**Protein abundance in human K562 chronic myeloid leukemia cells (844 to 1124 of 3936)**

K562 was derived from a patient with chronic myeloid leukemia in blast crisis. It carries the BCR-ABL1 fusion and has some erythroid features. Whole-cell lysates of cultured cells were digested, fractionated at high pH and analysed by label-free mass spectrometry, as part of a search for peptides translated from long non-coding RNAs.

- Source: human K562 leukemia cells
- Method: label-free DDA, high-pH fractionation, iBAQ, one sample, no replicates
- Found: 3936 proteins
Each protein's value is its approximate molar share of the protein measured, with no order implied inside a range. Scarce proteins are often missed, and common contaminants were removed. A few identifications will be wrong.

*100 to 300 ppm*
- AAMP
- ACADVL
- ACAT2
- ACTN1
- ACTR1A
- ADSL
- AGK
- AIMP2
- ALDH9A1
- AP2B1
- AP2M1
- ARCN1
- ARF6
- BYSL
- CCDC47
- CD2BP2
- CDC45
- CELF2
- CHERP
- CHP1
- COASY
- COPS6
- CORO1A
- CSTF2
- CTBP1
- CTSB
- DBN1
- DDX46
- DDX51
- DFFA
- DKC1
- DKFZp564P2062
- DNAJC7
- DPF2
- DYNC1LI1
- EHD1
- EIF3D
- EIF4B
- EXOSC9
- F11R
- FLNB
- G6PD
- GALE
- GATA1
- GET3
- GMPS
- GRHPR
- GRWD1
- GTF3C5
- HACD3
- HADHB
- HARS1
- HBQ1
- HBS1L
- HDDC3
- HIBADH
- HK2
- HMGCS1
- HNRNPUL1
- HSD17B4
- IDH1
- IMMT
- INTS6
- ISY1
- JAGN1
- LGALS8
- LIMS1
- LMAN2
- LYRM7
- MACROD1
- MAZ
- MBD3
- MCTS1
- MED20
- MIX23
- MPC2
- MPP1
- MRPL21
- MRPL38
- MTHFD2
- MTREX
- NAA10
- NAXE
- NDUFA13
- NDUFV2
- NFU1
- NHERF1
- NOC4L
- NTPCR
- NUDT4/NUDT4B/NUDT11/…
- NUP35
- NUP37
- NUP50
- OSGEP
- PCBD1
- PCLAF
- PDCL3
- PDHB
- PI4KB
- PIH1D1
- PLK1
- PML
- PNO1
- POMP
- PPIG
- PPM1G
- PPP2R2A
- PRAME
- PRKAR2A
- PRKDC
- PRMT5
- PRPF38B
- PRPF8
- PSMD12
- PSMG3
- PSPC1
- PTRH2
- PYCARD
- RALA
- RBM38/RBM24
- RBM4B
- RENBP
- RFC5
- RHEB
- RNASEH2A
- RNPS1
- RPP30
- RPS19BP1
- RTCB
- SAFB2
- SAMSN1
- SART1
- SCAMP3
- SDF2L1
- SEC22B
- SEC23B
- SEC61B
- SF3A2
- SLC2A3/SLC2A14
- SMARCA5
- SNAP23
- SRP54
- SRRM2
- STAU1
- STOM
- STUB1
- SUCLG2
- SUGT1
- SYAP1
- TAOK3
- TBL2
- TBL3
- THRAP3
- TK1
- TMED2
- TMOD3
- TPM4/TPM2
- TPR
- TRIP6
- TSFM
- TTLL12
- TXN2
- UAP1
- UBA6
- UBTF
- UFD1
- VPS29
- VTA1
- WDR5
- WDR74
- YKT6
- YRDC
- YTHDF2
- ZC3H15

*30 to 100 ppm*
- ACADM
- ALG5
- ATP6V1F
- BAG1
- BCAT2
- CDC5L
- CDK7
- CLPP
- COPA
- COPG1
- CZIB
- DCTN2
- DDI2
- DNAJA3
- DNPH1
- DPP3
- EIF2B2
- EIF2B4
- EIF3F
- EPB41L2
- ERLIN2
- ESYT1
- FAM98A
- FIP1L1
- FLNC
- FN3K
- GCLM
- GCN1
- GIPC1
- HADH
- HDLBP
- HMOX2
- HSD17B11
- ILKAP
- IST1
- KRT19
- LANCL1
- LSM4
- MAPK14
- MAPRE1
- MARS1
- MLEC
- MRPL16
- MRPL18
- MRPL4
- MRPS14
- MSH6
- NAPG
- NDUFS2
- NDUFS3
- NNT
- NRDC
- NSUN2
- NUFIP2
- NUP54
- PDCD2
- PFAS
- PFKP
- PGM2
- PICALM
- PIN1
- PIP4K2A
- PIR
- PKLR
- PLRG1
- PNPT1
- PPME1
- PPP2R5D
- PPT1
- PRKAR1A
- PRPF3
- PSAP
- PSME2
- PTBP3
- RAVER1
- RFC4
- RGS10
- RPRD1B
- SEPTIN11
- SERPINB1
- SMU1
- SNRPA
- SNW1
- SPCS2
- SRPK1
- SRRT
- SSNA1
- STAT5A
- SUPT5H
- SYPL1
- TACC3
- TFCP2
- TM9SF3
- TMEM205
- TOMM34
- TOMM70
- TOP1
- TPD52L1
- TRIP13
- TYMS
- U2SURP
- UHRF2
- UMPS
- UQCRC1
- USP10
- ZPR1
- ZW10